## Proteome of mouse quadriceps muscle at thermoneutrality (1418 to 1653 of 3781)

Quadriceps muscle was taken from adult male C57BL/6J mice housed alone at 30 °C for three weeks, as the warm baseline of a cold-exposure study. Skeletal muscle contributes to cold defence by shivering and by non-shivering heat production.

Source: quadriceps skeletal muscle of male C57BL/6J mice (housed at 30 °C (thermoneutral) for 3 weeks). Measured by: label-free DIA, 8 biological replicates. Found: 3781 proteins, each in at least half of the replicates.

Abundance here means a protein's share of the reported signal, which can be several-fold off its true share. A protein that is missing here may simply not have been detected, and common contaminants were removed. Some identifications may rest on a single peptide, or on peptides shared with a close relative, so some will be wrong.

rank	symbol	accession	protein_name	amount (ppm)	found_in
1418	Inmt	P40936	Indolethylamine N-methyltransferase	24	8/8
1419	Fsd2	Q8BZ52	Fibronectin type III and SPRY domain-containing protein 2	24	8/8
1420	Ostf1	Q62422	Osteoclast-stimulating factor 1	24	8/8
1421	Vamp3	P63024	Vesicle-associated membrane protein 3	24	8/8
1422	Psmc5	P62196	26S proteasome regulatory subunit 8	24	8/8
1423	Fbxo40	P62932	F-box only protein 40	24	8/8
1424	Cops7a	Q9CZ04	COP9 signalosome complex subunit 7a	24	8/8
1425	Hspa1a	Q61696	Heat shock 70 kDa protein 1A	24	8/8
1426	Pdp1	Q3UV70	[Pyruvate dehydrogenase [acetyl-transferring]]-phosphatase 1, mitochondrial	24	8/8
1427	Hsd11b1	P50172	11-beta-hydroxysteroid dehydrogenase 1	24	8/8
1428	Cbr4	Q91VT4	3-oxoacyl-[acyl-carrier-protein] reductase	24	8/8
1429	Eif3e	P60229	Eukaryotic translation initiation factor 3 subunit E	24	8/8
1430	Apip	Q9WVQ5	Methylthioribulose-1-phosphate dehydratase	24	8/8
1431	Farsb	Q9WUA2	Phenylalanine--tRNA ligase beta subunit	24	8/8
1432	Plaa	P27612	Phospholipase A-2-activating protein	24	8/8
1433	Mlycd	Q99J39	Malonyl-CoA decarboxylase, mitochondrial	24	8/8
1434	Ddx3x	Q62167	ATP-dependent RNA helicase DDX3X	24	8/8
1435	Cast	P51125	Calpastatin	24	8/8
1436	Eif3k	Q9DBZ5	Eukaryotic translation initiation factor 3 subunit K	24	8/8
1437	Adprh	P54923	ADP-ribosylhydrolase ARH1	24	8/8
1438	Prkdc	P97313	DNA-dependent protein kinase catalytic subunit	24	8/8
1439	Dctn1	O08788	Dynactin subunit 1	24	8/8
1440	Sorbs2	Q3UTJ2	Sorbin and SH3 domain-containing protein 2	24	8/8
1441	Rab12	P35283	Ras-related protein Rab-12	24	8/8
1442	Eif3l	Q8QZY1	Eukaryotic translation initiation factor 3 subunit L	24	8/8
1443	Tom1	O88746	Target of Myb1 membrane trafficking protein	24	8/8
1444	Lars1	Q8BMJ2	Leucine--tRNA ligase, cytoplasmic	24	8/8
1445	Rpl30	P62889	Large ribosomal subunit protein eL30	24	8/8
1446	Dctpp1	Q9QY93	dCTP pyrophosphatase 1	24	8/8
1447	Npepl1	Q6NSR8	Probable aminopeptidase NPEPL1	24	8/8
1448	Psmb5	O55234	Proteasome subunit beta type-5	24	8/8
1449	Rtn3	Q9ES97	Reticulon-3	24	8/8
1450	Nqo1	Q64669	NAD(P)H dehydrogenase [quinone] 1	24	8/8
1451	Cbr2	P08074	Carbonyl reductase [NADPH] 2	24	8/8
1452	Cops6	O88545	COP9 signalosome complex subunit 6	24	8/8
1453	Lamtor1	Q9CQ22	Ragulator complex protein LAMTOR1	24	8/8
1454	Mbnl1	Q9JKP5	Muscleblind-like protein 1	24	8/8
1455	Sec22b	O08547	Vesicle-trafficking protein SEC22b	23	8/8
1456	Pepd	Q11136	Xaa-Pro dipeptidase	23	8/8
1457	Sh3kbp1	Q8R550	SH3 domain-containing kinase-binding protein 1	23	8/8
1458	Cyb5b	Q9CQX2	Cytochrome b5 type B	23	8/8
1459	Pyurf	Q9D1C3	Protein preY, mitochondrial	23	8/8
1460	E0CYV9	E0CYV9	Uncharacterized protein C4orf54 homolog	23	8/8
1461	Mff	Q6PCP5	Mitochondrial fission factor	23	8/8
1462	Crkl	P47941	Crk-like protein	23	8/8
1463	Scn4a	Q9ER60	Sodium channel protein type 4 subunit alpha	23	8/8
1464	Tmed4	Q8R1V4	Transmembrane emp24 domain-containing protein 4	23	8/8
1465	Tns1	E9Q0S6	Tensin-1	23	8/8
1466	Vps26a	P40336	Vacuolar protein sorting-associated protein 26A	23	8/8
1467	Smyd2	Q8R5A0	N-lysine methyltransferase SMYD2	23	8/8
1468	Etf1	Q8BWY3	Eukaryotic peptide chain release factor subunit 1	23	8/8
1469	Flad1	Q8R123	FAD synthase	23	8/8
1470	Psmb4	P99026	Proteasome subunit beta type-4	23	8/8
1471	Ccdc43	Q9CR29	Coiled-coil domain-containing protein 43	23	8/8
1472	Pfdn5	Q9WU28	Prefoldin subunit 5	23	8/8
1473	Rps24	P62849	Small ribosomal subunit protein eS24	23	8/8
1474	Pdk1/Pdk2	Q8BFP9	[Pyruvate dehydrogenase (acetyl-transferring)] kinase isozyme 1, mitochondrial	23	8/8
1475	Acaa1a	Q921H8	3-ketoacyl-CoA thiolase A, peroxisomal	23	8/8
1476	Nenf	Q9CQ45	Neudesin	23	8/8
1477	Tfam	P40630	Transcription factor A, mitochondrial	23	8/8
1478	Rpl32	P62911	Large ribosomal subunit protein eL32	23	8/8
1479	Lactb2	Q99KR3	Endoribonuclease LACTB2	23	8/8
1480	Ank3/Ank2	G5E8K5	Ankyrin-3	23	8/8
1481	Farsa	Q8C0C7	Phenylalanine--tRNA ligase alpha subunit	22	8/8
1482	Ube2r2	Q6ZWZ2	Ubiquitin-conjugating enzyme E2 R2	22	8/8
1483	Snx12	O70493	Sorting nexin-12	22	8/8
1484	Timm9	Q9WV98	Mitochondrial import inner membrane translocase subunit Tim9	22	8/8
1485	Ndufa1	O35683	NADH dehydrogenase [ubiquinone] 1 alpha subcomplex subunit 1	22	8/8
1486	Rpl3l/Rpl3	E9PWZ3	Large ribosomal subunit protein uL3-like	22	8/8
1487	Slc1a3	P56564	Excitatory amino acid transporter 1	22	8/8
1488	Actr1b	Q8R5C5	Beta-centractin	22	8/8
1489	Scn1b	P97952	Sodium channel regulatory subunit beta-1	22	8/8
1490	Creld1	Q91XD7	Protein disulfide isomerase Creld1	22	8/8
1491	Usp47	Q8BY87	Ubiquitin carboxyl-terminal hydrolase 47	22	8/8
1492	Eif5b	Q05D44	Eukaryotic translation initiation factor 5B	22	8/8
1493	Srsf1	Q6PDM2	Serine/arginine-rich splicing factor 1	22	8/8
1494	Elavl1	P70372	ELAV-like protein 1	22	8/8
1495	Ighm	P01872	Immunoglobulin heavy constant mu	22	8/8
1496	Adi1	Q99JT9	Acireductone dioxygenase	22	8/8
1497	Pdcl3	Q8BVF2	Phosducin-like protein 3	22	8/8
1498	Gfer	P56213	FAD-linked sulfhydryl oxidase ALR	22	8/8
1499	Klhl35	Q9CZ49	Kelch-like protein 35	22	8/8
1500	Gcsh	Q91WK5	Glycine cleavage system H protein, mitochondrial	22	8/8
1501	Ppp1r12b/Ppp1r12a	Q8BG95	Protein phosphatase 1 regulatory subunit 12B	22	8/8
1502	Vars1	Q9Z1Q9	Valine--tRNA ligase	22	8/8
1503	Ap2m1	P84091	AP-2 complex subunit mu	22	8/8
1504	Nt5dc3	Q3UHB1	5'-nucleotidase domain-containing protein 3	22	8/8
1505	Ap1b1	O35643	AP-1 complex subunit beta-1	22	8/8
1506	Xdh	Q00519	Xanthine dehydrogenase/oxidase	22	8/8
1507	Phospho1	Q8R2H9	Phosphoethanolamine/phosphocholine phosphatase	22	8/8
1508	Dcun1d2	Q8BZJ7	DCN1-like protein 2	22	8/8
1509	Cttn	Q60598	Src substrate cortactin	22	8/8
1510	Prkcsh	O08795	Glucosidase 2 subunit beta	22	8/8
1511	Lin7c	O88952	Protein lin-7 homolog C	22	8/8
1512	Rhoa	Q9QUI0	Transforming protein RhoA	22	8/8
1513	Grpel1	Q99LP6	GrpE protein homolog 1, mitochondrial	22	8/8
1514	Set	Q9EQU5	Protein SET	22	8/8
1515	Tbcb	Q9D1E6	Tubulin-folding cofactor B	22	8/8
1516	Rnf114	Q9ET26	E3 ubiquitin-protein ligase RNF114	22	8/8
1517	Tppp	Q7TQD2	Tubulin polymerization-promoting protein	22	8/8
1518	Rpl36a	P83882	Large ribosomal subunit protein eL42	22	8/8
1519	Myl9	Q9CQ19	Myosin regulatory light polypeptide 9	22	8/8
1520	Septin6	Q9R1T4	Septin-6	22	8/8
1521	Arhgap39	P59281	Rho GTPase-activating protein 39	22	6/8
1522	Ppp6r3	Q922D4	Serine/threonine-protein phosphatase 6 regulatory subunit 3	22	8/8
1523	Mlec	Q6ZQI3	Malectin	22	8/8
1524	Gpcpd1	Q8C0L9	Glycerophosphocholine phosphodiesterase GPCPD1	22	8/8
1525	Mmab	Q9D273	Corrinoid adenosyltransferase MMAB	22	8/8
1526	Eif5	P59325	Eukaryotic translation initiation factor 5	22	8/8
1527	Usp9x	P70398	Ubiquitin carboxyl-terminal hydrolase 9X	22	8/8
1528	Atad1	Q9D5T0	Outer mitochondrial transmembrane helix translocase	22	8/8
1529	Ugt2a1	Q80X89	UDP-glucuronosyltransferase 2A1	21	8/8
1530	Ube2i	P63280	SUMO-conjugating enzyme UBC9	21	8/8
1531	Lasp1	Q61792	LIM and SH3 domain protein 1	21	8/8
1532	Mat2b	Q99LB6	Methionine adenosyltransferase 2 subunit beta	21	8/8
1533	Stx12	Q9ER00	Syntaxin-12	21	8/8
1534	Akap1	O08715	A-kinase anchor protein 1, mitochondrial	21	8/8
1535	Hmgn2	P09602	Non-histone chromosomal protein HMG-17	21	8/8
1536	Svil	Q8K4L3	Supervillin	21	8/8
1537	Aqp1	Q02013	Aquaporin-1	21	8/8
1538	Manf	Q9CXI5	Mesencephalic astrocyte-derived neurotrophic factor	21	8/8
1539	Tspan8	Q8R3G9	Tetraspanin-8	21	8/8
1540	Fbl	P35550	rRNA 2'-O-methyltransferase fibrillarin	21	8/8
1541	Kpna6/Kpna1	O35345	Importin subunit alpha-7	21	8/8
1542	Slc2a4	P14142	Solute carrier family 2, facilitated glucose transporter member 4	21	8/8
1543	Dync1li1	Q8R1Q8	Cytoplasmic dynein 1 light intermediate chain 1	21	8/8
1544	Amd2/Amd1	D3Z6H8	S-adenosylmethionine decarboxylase proenzyme 2	21	8/8
1545	Pycr2	Q922Q4	Pyrroline-5-carboxylate reductase 2	21	5/8
1546	Timm17b	Q9Z0V7	Mitochondrial import inner membrane translocase subunit Tim17-B	21	8/8
1547	Mapre2	Q8R001	Microtubule-associated protein RP/EB family member 2	21	8/8
1548	Map2k2	Q63932	Dual specificity mitogen-activated protein kinase kinase 2	21	8/8
1549	Ppp1r1a	Q9ERT9	Protein phosphatase 1 regulatory subunit 1A	21	8/8
1550	Pde4dip	Q80YT7	Myomegalin	21	7/8
1551	Dpp3	Q99KK7	Dipeptidyl peptidase 3	21	8/8
1552	Mcee	Q9D1I5	Methylmalonyl-CoA epimerase, mitochondrial	21	8/8
1553	Edf1	Q9JMG1	Endothelial differentiation-related factor 1	21	8/8
1554	Msra	Q9D6Y7	Mitochondrial peptide methionine sulfoxide reductase	21	8/8
1555	Kif5b	Q61768	Kinesin-1 heavy chain	21	8/8
1556	Strn3	Q9ERG2	Striatin-3	21	8/8
1557	Vps4a	Q8VEJ9	Vacuolar protein sorting-associated protein 4A	21	8/8
1558	L2hgdh	Q91YP0	L-2-hydroxyglutarate dehydrogenase, mitochondrial	21	8/8
1559	Csrp1	P97315	Cysteine and glycine-rich protein 1	21	8/8
1560	Dtnb/Dtna	O70585	Dystrobrevin beta	21	8/8
1561	Mfap5	Q9QZJ6	Microfibrillar-associated protein 5	21	8/8
1562	Sorbs1	Q62417	Sorbin and SH3 domain-containing protein 1	21	8/8
1563	Mob1b/Mob1a	Q8BPB0	MOB kinase activator 1B	21	8/8
1564	Ddx19a	Q61655	ATP-dependent RNA helicase DDX19A	21	8/8
1565	Ecpas	Q6PDI5	Proteasome adapter and scaffold protein ECM29	21	8/8
1566	Mtarc2	Q922Q1	Mitochondrial amidoxime reducing component 2	21	8/8
1567	Cluh	Q5SW19	Clustered mitochondria protein homolog	21	8/8
1568	Rabggta	Q9JHK4	Geranylgeranyl transferase type-2 subunit alpha	21	8/8
1569	Cars1	Q9ER72	Cysteine--tRNA ligase, cytoplasmic	21	8/8
1570	Hars1	Q61035	Histidine--tRNA ligase, cytoplasmic	21	8/8
1571	Tmsb4x/Tmsb10	P20065	Thymosin beta-4	21	8/8
1572	Esyt1	Q3U7R1	Extended synaptotagmin-1	21	8/8
1573	Apool	Q78IK4	MICOS complex subunit Mic27	21	8/8
1574	Spcs1	Q9D958	Signal peptidase complex subunit 1	21	8/8
1575	Thy1	P01831	Thy-1 membrane glycoprotein	21	8/8
1576	Ppp1cc	P63087	Serine/threonine-protein phosphatase PP1-gamma catalytic subunit	21	8/8
1577	F2	P19221	Prothrombin	21	8/8
1578	Rab21	P35282	Ras-related protein Rab-21	21	8/8
1579	Fn3k	Q9ER35	Fructosamine-3-kinase	21	8/8
1580	Sqstm1	Q64337	Sequestosome-1	21	8/8
1581	Serpinf1	P97298	Pigment epithelium-derived factor	21	8/8
1582	Kyat3	Q71RI9	Kynurenine--oxoglutarate transaminase 3	21	8/8
1583	Eif3a	P23116	Eukaryotic translation initiation factor 3 subunit A	20	8/8
1584	Ddx39b	Q9Z1N5	Spliceosome RNA helicase Ddx39b	20	8/8
1585	Psmd8	Q9CX56	26S proteasome non-ATPase regulatory subunit 8	20	8/8
1586	Tmem126a	Q9D8Y1	Transmembrane protein 126A	20	8/8
1587	Tmem43	Q9DBS1	Transmembrane protein 43	20	8/8
1588	Add3	Q9QYB5	Gamma-adducin	20	8/8
1589	Col14a1	Q80X19	Collagen alpha-1(XIV) chain	20	8/8
1590	Afg1l	Q3V384	AFG1-like ATPase	20	8/8
1591	Eif3f	Q9DCH4	Eukaryotic translation initiation factor 3 subunit F	20	8/8
1592	Nmt1	O70310	Glycylpeptide N-tetradecanoyltransferase 1	20	8/8
1593	Hp1bp3	Q3TEA8	Heterochromatin protein 1-binding protein 3	20	8/8
1594	Eif3m	Q99JX4	Eukaryotic translation initiation factor 3 subunit M	20	8/8
1595	Ywhaq	P68254	14-3-3 protein theta	20	8/8
1596	Denr	Q9CQJ6	Density-regulated protein	20	8/8
1597	Hp	Q61646	Haptoglobin	20	8/8
1598	Ppp5c	Q60676	Serine/threonine-protein phosphatase 5	20	8/8
1599	Nek9	Q8K1R7	Serine/threonine-protein kinase Nek9	20	8/8
1600	Dnaaf1	Q9D2H9	Dynein axonemal assembly factor 1	20	8/8
1601	Slc41a3	Q921R8	Solute carrier family 41 member 3	20	8/8
1602	Por	P37040	NADPH--cytochrome P450 reductase	20	8/8
1603	Emd	O08579	Emerin	20	8/8
1604	Fhod1	Q6P9Q4	FH1/FH2 domain-containing protein 1	20	8/8
1605	Tpd52l2	Q9CYZ2	Tumor protein D54	20	8/8
1606	Tnc	Q80YX1	Tenascin	20	8/8
1607	Plekhf2	Q91WB4	Pleckstrin homology domain-containing family F member 2	20	7/8
1608	Eif4g2	Q62448	Eukaryotic translation initiation factor 4 gamma 2	20	8/8
1609	Map1lc3a	Q91VR7	Microtubule-associated protein 1 light chain 3 alpha	20	8/8
1610	Rpl34	Q9D1R9	Large ribosomal subunit protein eL34	20	8/8
1611	Erap1	Q9EQH2	Endoplasmic reticulum aminopeptidase 1	20	8/8
1612	Pter	Q60866	N-acetyltaurine hydrolase	20	8/8
1613	Tars3	Q8BLY2	Threonine--tRNA ligase 2, cytoplasmic	20	8/8
1614	Rtcb	Q99LF4	RNA-splicing ligase RtcB homolog	20	8/8
1615	Ppp2r5a	Q6PD03	Serine/threonine-protein phosphatase 2A 56 kDa regulatory subunit alpha isoform	20	8/8
1616	Cr1l	Q64735	Complement component receptor 1-like protein	20	8/8
1617	Abhd16a	Q9Z1Q2	Phosphatidylserine lipase ABHD16A	20	8/8
1618	Nudc	O35685	Nuclear migration protein nudC	19	8/8
1619	Art1	Q60935	GPI-linked NAD(P)(+)--arginine ADP-ribosyltransferase 1	19	8/8
1620	Dstn	Q9R0P5	Destrin	19	8/8
1621	Lipe	P54310	Hormone-sensitive lipase	19	8/8
1622	Psmb7	P70195	Proteasome subunit beta type-7	19	8/8
1623	G3bp1	P97855	Ras GTPase-activating protein-binding protein 1	19	8/8
1624	Prorsd1	Q9D820	Prolyl-tRNA synthetase associated domain-containing protein 1	19	8/8
1625	Gstk1	Q9DCM2	Glutathione S-transferase kappa 1	19	8/8
1626	Pmpca	Q9DC61	Mitochondrial-processing peptidase subunit alpha	19	8/8
1627	Stk38	Q91VJ4	Serine/threonine-protein kinase 38	19	8/8
1628	Lamtor5	Q9D1L9	Ragulator complex protein LAMTOR5	19	8/8
1629	Pcyt1a	P49586	Choline-phosphate cytidylyltransferase A	19	8/8
1630	Rcsd1	Q3UZA1	CapZ-interacting protein	19	8/8
1631	Sts	P50427	Steryl-sulfatase	19	8/8
1632	Prkaa1/Prkaa2	Q5EG47	5'-AMP-activated protein kinase catalytic subunit alpha-1	19	8/8
1633	Epb41	P48193	Protein 4.1	19	8/8
1634	Copa	Q8CIE6	Coatomer subunit alpha	19	8/8
1635	Isca1	Q9D924	Iron-sulfur cluster assembly 1 homolog, mitochondrial	19	8/8
1636	Cyth1	Q9QX11	Cytohesin-1	19	8/8
1637	Stx4	P70452	Syntaxin-4	19	8/8
1638	Hrg	Q9ESB3	Histidine-rich glycoprotein	19	8/8
1639	Nomo1	Q6GQT9	BOS complex subunit NOMO1	19	8/8
1640	Itih1	Q61702	Inter-alpha-trypsin inhibitor heavy chain H1	19	8/8
1641	Itih4	A6X935	Inter alpha-trypsin inhibitor, heavy chain 4	19	8/8
1642	Sspn	Q62147	Sarcospan	19	8/8
1643	Clec3b	P43025	Tetranectin	19	8/8
1644	Shmt1	P50431	Serine hydroxymethyltransferase, cytosolic	19	8/8
1645	Rps27l	Q6ZWY3	Small ribosomal subunit protein eS27-like	19	8/8
1646	Itsn1	Q9Z0R4	Intersectin-1	19	8/8
1647	Dhx9	O70133	ATP-dependent RNA helicase A	19	8/8
1648	Dnajb11	Q99KV1	DnaJ homolog subfamily B member 11	19	8/8
1649	Ighg2b	P01867	Immunoglobulin heavy constant gamma 2B	19	7/8
1650	Cope	O89079	Coatomer subunit epsilon	19	8/8
1651	Vamp5	Q9Z2P8	Vesicle-associated membrane protein 5	19	8/8
1652	Akr1e2	Q9DCT1	1,5-anhydro-D-fructose reductase	18	8/8
1653	Pacsin2	Q9WVE8	Protein kinase C and casein kinase substrate in neurons protein 2	18	8/8